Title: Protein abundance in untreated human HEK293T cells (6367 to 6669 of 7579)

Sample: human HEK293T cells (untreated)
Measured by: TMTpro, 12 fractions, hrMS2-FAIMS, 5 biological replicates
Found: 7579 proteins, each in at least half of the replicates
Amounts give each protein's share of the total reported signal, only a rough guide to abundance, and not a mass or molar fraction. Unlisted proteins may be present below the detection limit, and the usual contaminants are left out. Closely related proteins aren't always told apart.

6367. WDR19 [Q8NEZ3] [8.9 ppm]
6368. FASTKD3 [Q14CZ7] [8.9 ppm]
6369. LONP2 [Q86WA8] [8.9 ppm]
6370. PMM1 [Q92871] [8.9 ppm]
6371. HSBP1 [O75506] [8.9 ppm]
6372. ZNF581 [Q9P0T4] [8.8 ppm]
6373. MICAL1 [Q8TDZ2] [8.8 ppm]
6374. ICA1L [Q8NDH6] [8.8 ppm]
6375. SLC9A6 [Q92581] [8.8 ppm]
6376. RASA1 [P20936] [8.8 ppm]
6377. RHOBTB3 [O94955] [8.8 ppm]
6378. DAGLB [Q8NCG7] [8.8 ppm]
6379. COX11 [Q9Y6N1] [8.8 ppm]
6380. PLEKHA3 [Q9HB20] [8.8 ppm]
6381. PTEN [P60484] [8.8 ppm]
6382. ZFTRAF1 [P0DTL6] [8.8 ppm]
6383. CFAP410 [O43822] [8.8 ppm]
6384. FOXRED2 [Q8IWF2] [8.7 ppm]
6385. PPP1R3E [Q9H7J1] [8.7 ppm]
6386. PNPLA7 [Q6ZV29] [8.7 ppm]
6387. XPR1 [Q9UBH6] [8.7 ppm]
6388. ZNF74 [Q16587] [8.7 ppm]
6389. ZCCHC24 [Q8N2G6] [8.7 ppm]
6390. NEO1 [Q92859] [8.7 ppm]
6391. PCGF3 [Q3KNV8] [8.7 ppm]
6392. ARL6IP4 [Q66PJ3] [8.7 ppm]
6393. POMK [Q9H5K3] [8.7 ppm]
6394. ZNF620 [Q6ZNG0] [8.7 ppm]
6395. PNRC1 [Q12796] [8.7 ppm]
6396. ZNF324 [O75467] [8.7 ppm]
6397. KDSR [Q06136] [8.7 ppm]
6398. YAF2 [Q8IY57] [8.7 ppm]
6399. PTOV1 [Q86YD1] [8.7 ppm]
6400. SAR1A [Q9NR31] [8.7 ppm]
6401. FER [P16591] [8.6 ppm]
6402. WWOX [Q9NZC7] [8.6 ppm]
6403. MCC [P23508] [8.6 ppm]
6404. VTI1B [Q9UEU0] [8.6 ppm]
6405. TXNL4B [Q9NX01] [8.6 ppm]
6406. PREB [Q9HCU5] [8.6 ppm]
6407. UBR3 [Q6ZT12] [8.6 ppm]
6408. TMEM70 [Q9BUB7] [8.5 ppm]
6409. APH1A [Q96BI3] [8.5 ppm]
6410. DNAJB2 [P25686] [8.5 ppm]
6411. POLR2D [O15514] [8.5 ppm]
6412. LAMB2 [P55268] [8.5 ppm]
6413. MMGT1 [Q8N4V1] [8.5 ppm]
6414. WDFY2 [Q96P53] [8.5 ppm]
6415. SLC25A32 [Q9H2D1] [8.5 ppm]
6416. SVIL [O95425] [8.5 ppm]
6417. BBS1 [Q8NFJ9] [8.5 ppm]
6418. SLIT1 [O75093] [8.5 ppm]
6419. PTPRG [P23470] [8.4 ppm]
6420. FAM161A [Q3B820] [8.4 ppm]
6421. FAM210A [Q96ND0] [8.4 ppm]
6422. ITGA5 [P08648] [8.4 ppm]
6423. SERF1A [O75920] [8.4 ppm]
6424. SCFD2 [Q8WU76] [8.4 ppm]
6425. MRPS18C [Q9Y3D5] [8.4 ppm]
6426. SKIL [P12757] [8.4 ppm]
6427. TMED1 [Q13445] [8.4 ppm]
6428. PJA1 [Q8NG27] [8.4 ppm]
6429. SRRD [Q9UH36] [8.4 ppm]
6430. PIGS [Q96S52] [8.4 ppm]
6431. DMXL1 [Q9Y485] [8.4 ppm]
6432. RHBDF2 [Q6PJF5] [8.4 ppm]
6433. ZNF703 [Q9H7S9] [8.3 ppm]
6434. CHCHD1 [Q96BP2] [8.3 ppm]
6435. VARS2 [Q5ST30] [8.3 ppm]
6436. NR3C1 [P04150] [8.3 ppm]
6437. ZNF845 [Q96IR2] [8.3 ppm]
6438. UFC1 [Q9Y3C8] [8.3 ppm]
6439. EVI5L [Q96CN4] [8.3 ppm]
6440. TBX2 [Q13207] [8.3 ppm]
6441. RNF135 [Q8IUD6] [8.3 ppm]
6442. ACADS [P16219] [8.3 ppm]
6443. SDK1 [Q7Z5N4] [8.3 ppm]
6444. TGFB1 [P01137] [8.3 ppm]
6445. ARHGEF40 [Q8TER5] [8.3 ppm]
6446. NADSYN1 [Q6IA69] [8.2 ppm]
6447. TUBAL3 [A6NHL2] [8.2 ppm]
6448. MSL2 [Q9HCI7] [8.2 ppm]
6449. TRAPPC5 [Q8IUR0] [8.2 ppm]
6450. GALNS [P34059] [8.2 ppm]
6451. TAF1A [Q15573] [8.2 ppm]
6452. EEPD1 [Q7L9B9] [8.2 ppm]
6453. SYNE1 [Q8NF91] [8.2 ppm]
6454. RUSF1 [Q96GQ5] [8.2 ppm]
6455. SNX11 [Q9Y5W9] [8.2 ppm]
6456. SHARPIN [Q9H0F6] [8.2 ppm]
6457. FAM83B [Q5T0W9] [8.2 ppm]
6458. SIAE [Q9HAT2] [8.2 ppm]
6459. FN1 [P02751] [8.1 ppm]
6460. FBXO3 [Q9UK99] [8.1 ppm]
6461. SLC44A1 [Q8WWI5] [8.1 ppm]
6462. TIMM9 [Q9Y5J7] [8.1 ppm]
6463. AP1S3 [Q96PC3] [8.1 ppm]
6464. INPP5A [Q14642] [8.1 ppm]
6465. MBOAT7 [Q96N66] [8.1 ppm]
6466. MAGED4 [Q96JG8] [8.1 ppm]
6467. ATL1 [Q8WXF7] [8.1 ppm]
6468. FUT8 [Q9BYC5] [8.1 ppm]
6469. NRCAM [Q92823] [8.1 ppm]
6470. LSM11 [P83369] [8.1 ppm]
6471. SIRT2 [Q8IXJ6] [8 ppm]
6472. NLRX1 [Q86UT6] [8 ppm]
6473. PPP2R5E [Q16537] [8 ppm]
6474. FIZ1 [Q96SL8] [8 ppm]
6475. LRRC14 [Q15048] [8 ppm]
6476. ESPNL [Q6ZVH7] [8 ppm]
6477. ARHGAP19 [Q14CB8] [8 ppm]
6478. UQCC6 [Q69YU5] [8 ppm]
6479. FGFR3 [P22607] [8 ppm]
6480. SLF1 [Q9BQI6] [8 ppm]
6481. GPC6 [Q9Y625] [8 ppm]
6482. ZBTB14 [O43829] [7.9 ppm]
6483. PBXIP1 [Q96AQ6] [7.9 ppm]
6484. CCDC28A [Q8IWP9] [7.9 ppm]
6485. SSH3 [Q8TE77] [7.9 ppm]
6486. CACFD1 [Q9UGQ2] [7.9 ppm]
6487. PTPN21 [Q16825] [7.9 ppm]
6488. FMN2 [Q9NZ56] [7.9 ppm]
6489. ZNF8 [P17098] [7.9 ppm]
6490. PARL [Q9H300] [7.9 ppm]
6491. TOB1 [P50616] [7.9 ppm]
6492. ONECUT2 [O95948] [7.8 ppm]
6493. LNX2 [Q8N448] [7.8 ppm]
6494. NIBAN1 [Q9BZQ8] [7.8 ppm]
6495. CLIP2 [Q9UDT6] [7.8 ppm]
6496. DVL1 [O14640] [7.8 ppm]
6497. TAX1BP3 [O14907] [7.8 ppm]
6498. WDR53 [Q7Z5U6] [7.8 ppm]
6499. OIP5 [O43482] [7.8 ppm]
6500. ANKRD46 [Q86W74] [7.8 ppm]
6501. STK17A [Q9UEE5] [7.8 ppm]
6502. PPP1R14C [Q8TAE6] [7.8 ppm]
6503. SLC25A16 [P16260] [7.8 ppm]
6504. PCGF1 [Q9BSM1] [7.8 ppm]
6505. SH3BP5 [O60239] [7.8 ppm]
6506. SS18L1 [O75177] [7.8 ppm]
6507. RFXAP [O00287] [7.8 ppm]
6508. EPHX2 [P34913] [7.7 ppm]
6509. FBXL3 [Q9UKT7] [7.7 ppm]
6510. TCTN3 [Q6NUS6] [7.7 ppm]
6511. VPS54 [Q9P1Q0] [7.7 ppm]
6512. FBXW8 [Q8N3Y1] [7.7 ppm]
6513. ETAA1 [Q9NY74] [7.7 ppm]
6514. OMA1 [Q96E52] [7.7 ppm]
6515. NAA30 [Q147X3] [7.7 ppm]
6516. EIF4E3 [Q8N5X7] [7.7 ppm]
6517. XXYLT1 [Q8NBI6] [7.7 ppm]
6518. TTC3 [P53804] [7.7 ppm]
6519. SERAC1 [Q96JX3] [7.7 ppm]
6520. KCTD1 [A0A2U3U043] [7.7 ppm]
6521. ANKRD20A4P [Q4UJ75] [7.7 ppm]
6522. KDM5B [Q9UGL1] [7.7 ppm]
6523. LDLR [P01130] [7.6 ppm]
6524. PNPLA2 [Q96AD5] [7.6 ppm]
6525. SKAP2 [O75563] [7.6 ppm]
6526. MYO9A [B2RTY4] [7.6 ppm]
6527. RBM47 [A0AV96] [7.6 ppm]
6528. ZSCAN29 [Q8IWY8] [7.6 ppm]
6529. UBE2A [P49459] [7.6 ppm]
6530. MLLT6 [P55198] [7.6 ppm]
6531. DUSP7 [Q16829] [7.6 ppm]
6532. CRAT [P43155] [7.6 ppm]
6533. NXT1 [Q9UKK6] [7.5 ppm]
6534. KATNBL1 [Q9H079] [7.5 ppm]
6535. NUDCD2 [Q8WVJ2] [7.5 ppm]
6536. ZNF219 [Q9P2Y4] [7.5 ppm]
6537. FIG4 [Q92562] [7.5 ppm]
6538. SLC33A1 [O00400] [7.5 ppm]
6539. SLC30A1 [Q9Y6M5] [7.5 ppm]
6540. PDP2 [Q9P2J9] [7.5 ppm]
6541. TLE5 [Q08117] [7.5 ppm]
6542. RASSF3 [Q86WH2] [7.5 ppm]
6543. UBAC2 [Q8NBM4] [7.5 ppm]
6544. FAM234B [A2RU67] [7.5 ppm]
6545. KDM4D [Q6B0I6] [7.5 ppm]
6546. CXXC5 [Q7LFL8] [7.5 ppm]
6547. CCNY [Q8ND76] [7.5 ppm]
6548. PIP4P1 [Q86T03] [7.5 ppm]
6549. CUL7 [Q14999] [7.5 ppm]
6550. DSC2 [Q02487] [7.5 ppm]
6551. WHAMM [Q8TF30] [7.5 ppm]
6552. DEGS1 [O15121] [7.5 ppm]
6553. GDPGP1 [Q6ZNW5] [7.4 ppm]
6554. ITGA3 [P26006] [7.4 ppm]
6555. PI4K2B [Q8TCG2] [7.4 ppm]
6556. PYGO2 [Q9BRQ0] [7.4 ppm]
6557. SYTL4 [Q96C24] [7.4 ppm]
6558. CCDC90B [Q9GZT6] [7.4 ppm]
6559. ZNF827 [Q17R98] [7.4 ppm]
6560. FBN2 [P35556] [7.4 ppm]
6561. PLIN2 [Q99541] [7.4 ppm]
6562. DGCR6 [Q14129] [7.4 ppm]
6563. AMFR [Q9UKV5] [7.4 ppm]
6564. CDKN3 [Q16667] [7.4 ppm]
6565. GCAT [O75600] [7.3 ppm]
6566. RCHY1 [Q96PM5] [7.3 ppm]
6567. MRPS30 [Q9NP92] [7.3 ppm]
6568. SLC1A4 [P43007] [7.3 ppm]
6569. FBXO46 [Q6PJ61] [7.3 ppm]
6570. ZMAT5 [Q9UDW3] [7.3 ppm]
6571. EML3 [Q32P44] [7.3 ppm]
6572. ZNF397 [Q8NF99] [7.3 ppm]
6573. HDHD3 [Q9BSH5] [7.3 ppm]
6574. ATXN7 [O15265] [7.3 ppm]
6575. TCP11L1 [Q9NUJ3] [7.3 ppm]
6576. ABHD16A [O95870] [7.3 ppm]
6577. TSEN15 [Q8WW01] [7.3 ppm]
6578. KMT5A [Q9NQR1] [7.2 ppm]
6579. ESRP2 [Q9H6T0] [7.2 ppm]
6580. TTC39C [Q8N584] [7.2 ppm]
6581. TUBD1 [Q9UJT1] [7.2 ppm]
6582. SMURF1 [Q9HCE7] [7.2 ppm]
6583. RTN4RL2 [Q86UN3] [7.2 ppm]
6584. USP6NL [Q92738] [7.2 ppm]
6585. SPIN3 [A0A1W2PQU8] [7.2 ppm]
6586. PITX1 [P78337] [7.2 ppm]
6587. MAGEE1 [Q9HCI5] [7.2 ppm]
6588. STX10 [O60499] [7.2 ppm]
6589. SP4 [Q02446] [7.2 ppm]
6590. PSMG4 [Q5JS54] [7.2 ppm]
6591. SNTA1 [Q13424] [7.1 ppm]
6592. DENND5B [Q6ZUT9] [7.1 ppm]
6593. C8orf82 [Q6P1X6] [7.1 ppm]
6594. THBS1 [P07996] [7.1 ppm]
6595. FEM1A [Q9BSK4] [7.1 ppm]
6596. NKAPD1 [Q6ZUT1] [7.1 ppm]
6597. TTYH3 [Q9C0H2] [7.1 ppm]
6598. SH3BP5L [Q7L8J4] [7.1 ppm]
6599. CASP9 [P55211] [7.1 ppm]
6600. HRAS [P01112] [7.1 ppm]
6601. ENDOD1 [O94919] [7.1 ppm]
6602. GTF2IRD1 [Q9UHL9] [7.1 ppm]
6603. DYNLT3 [P51808] [7 ppm]
6604. SNX18 [Q96RF0] [7 ppm]
6605. CPTP [Q5TA50] [7 ppm]
6606. RUNX1T1 [Q06455] [7 ppm]
6607. PLEKHJ1 [Q9NW61] [7 ppm]
6608. LRCH1 [Q9Y2L9] [7 ppm]
6609. ATP5MG [O75964] [7 ppm]
6610. POP5 [Q969H6] [7 ppm]
6611. ZFP30 [Q9Y2G7] [7 ppm]
6612. TUSC2 [O75896] [7 ppm]
6613. THEM4 [Q5T1C6] [7 ppm]
6614. TAFAZZIN [Q16635] [7 ppm]
6615. MTCL1 [Q9Y4B5] [7 ppm]
6616. TNFAIP1 [Q13829] [7 ppm]
6617. GNB1 [P62873] [7 ppm]
6618. PTAR1 [Q7Z6K3] [7 ppm]
6619. TST [Q16762] [7 ppm]
6620. MCPH1 [Q8NEM0] [7 ppm]
6621. PGM2L1 [Q6PCE3] [7 ppm]
6622. HECW2 [Q9P2P5] [6.9 ppm]
6623. PROCR [Q9UNN8] [6.9 ppm]
6624. NEMP1 [O14524] [6.9 ppm]
6625. MICOS10 [Q5TGZ0] [6.9 ppm]
6626. BTBD1 [Q9H0C5] [6.9 ppm]
6627. KDM4C [Q9H3R0] [6.9 ppm]
6628. SMAD2 [Q15796] [6.9 ppm]
6629. PLCL1 [Q15111] [6.9 ppm]
6630. PFKFB4 [Q16877] [6.9 ppm]
6631. HSPBAP1 [Q96EW2] [6.9 ppm]
6632. PPCDC [Q96CD2] [6.9 ppm]
6633. TEDC2 [Q7L2K0] [6.8 ppm]
6634. TMEM167A [Q8TBQ9] [6.8 ppm]
6635. ERF [P50548] [6.8 ppm]
6636. GGCX [P38435] [6.8 ppm]
6637. USP38 [Q8NB14] [6.8 ppm]
6638. NUDT19 [A8MXV4] [6.8 ppm]
6639. TMT1B [Q6UX53] [6.8 ppm]
6640. PHF13 [Q86YI8] [6.8 ppm]
6641. ZFPL1 [O95159] [6.8 ppm]
6642. PCLO [Q9Y6V0] [6.8 ppm]
6643. STN1 [Q9H668] [6.8 ppm]
6644. CHAC2 [Q8WUX2] [6.8 ppm]
6645. KLHL18 [O94889] [6.8 ppm]
6646. SLC38A10 [Q9HBR0] [6.8 ppm]
6647. RAB3D [O95716] [6.8 ppm]
6648. SUPT3H [O75486] [6.8 ppm]
6649. PCDH10 [Q9P2E7] [6.8 ppm]
6650. RAB8B [Q92930] [6.8 ppm]
6651. AGTRAP [Q6RW13] [6.7 ppm]
6652. ISCA1 [Q9BUE6] [6.7 ppm]
6653. PAN3 [Q58A45] [6.7 ppm]
6654. YIPF6 [Q96EC8] [6.7 ppm]
6655. PRXL2A [Q9BRX8] [6.7 ppm]
6656. CELSR1 [Q9NYQ6] [6.7 ppm]
6657. LRIG2 [O94898] [6.7 ppm]
6658. CHCHD5 [Q9BSY4] [6.7 ppm]
6659. FAM53B [Q14153] [6.7 ppm]
6660. ERVK3-1 [A0A0U1RQV1] [6.7 ppm]
6661. UBL3 [O95164] [6.7 ppm]
6662. ATF6 [P18850] [6.7 ppm]
6663. NRP2 [O60462] [6.7 ppm]
6664. MMS22L [Q6ZRQ5] [6.7 ppm]
6665. CADM4 [Q8NFZ8] [6.7 ppm]
6666. ZFYVE27 [Q5T4F4] [6.7 ppm]
6667. KATNIP [O60303] [6.7 ppm]
6668. SNAPC2 [Q13487] [6.6 ppm]
6669. PRKD3 [O94806] [6.6 ppm]